## Alpha-1,3/1,6-mannosyltransferase ALG2 (ALG2), Gallus gallus

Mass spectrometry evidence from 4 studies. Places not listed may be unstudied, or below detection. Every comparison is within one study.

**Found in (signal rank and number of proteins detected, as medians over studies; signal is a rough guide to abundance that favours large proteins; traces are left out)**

chondrogenic micromass culture [#3300 of 5900 (1 study)]
liver [#3400 of 5300 (1 study)]
DT40 cells [#4000 of 6100 (1 study)]

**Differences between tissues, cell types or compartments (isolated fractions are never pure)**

migrasomes (collagen) vs cell body — Gallus gallus embryo cells — 3-fold higher (n=3)